**Homo sapiens REX1BD Required for excision 1-B domain-containing protein**

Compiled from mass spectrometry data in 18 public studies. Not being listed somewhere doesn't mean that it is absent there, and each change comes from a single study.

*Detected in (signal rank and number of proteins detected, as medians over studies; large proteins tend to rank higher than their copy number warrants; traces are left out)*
* cardiac organoids  #560 of 3900 (1 study)
* U2OS cells  #3800 of 8700 (1 study)
* HMy2.C1R cells  #4400 of 7700 (1 study)
* K562 cells  #4700 of 7700 (3 studies, 3700 to 5300)
* HT-1080 cells  #6000 of 8900 (1 study)
* PC-3 cells  #6200 of 9000 (1 study)
* MDA-MB-468 cells  #7200 of 11000 (1 study)

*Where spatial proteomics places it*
* cytosol  HEK293 cells

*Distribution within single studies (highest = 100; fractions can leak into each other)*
* MDA-MB-468 cells 100, MDA-MB-453 cells 74, HCC1937 cells 71, MDA-MB-231 cells 64, down to SUM185PE cells 41
* HPB-ALL cells 100, NALL-1 cells 62, ALL-PO cells 46, RPMI-8402 cells 44, down to COG-LL-394h cells 13

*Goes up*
* lavender essential oil (30 ug/ml, 48 h) vs DMSO, in human BeWo b30 placental choriocarcinoma cells: quantified only in Lavender oil (n=4)
* MERS-CoV infection (24 h) vs mock, in human Huh7 hepatoma cells: 1.3x (n=3)
* long-term estrogen-deprived (LTED) cells in their own estrogen-free medium vs parental cells in normal medium, in human MCF7 breast cancer cells: quantified only in LTED (n=3)

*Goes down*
* PHD2 and GSTP1 double knockout vs control, in human HT29 colorectal cancer cells: 1.6x (n=3)
* E14 (1 µM, 18 h) vs DMSO, in human MM.1S multiple myeloma cells: 3.6x (n=4)
* IFN-γ (48 h) vs no IFN-γ, both with PTP4A1 siRNA, in human NCI-H1944 lung adenocarcinoma cells: 1.3x (n=3)

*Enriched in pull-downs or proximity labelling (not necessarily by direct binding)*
* RPN11-tag pull-down vs untagged wild-type control, both crosslinked, in streptavidin pull-downs from human HCT116 cells: quantified only in RPN11 bait (n=2)
* RPN11-biotin pull-down vs untagged wild-type control, not crosslinked, in streptavidin pull-downs from human HCT116 cells: quantified only in RPN11 bait (n=2)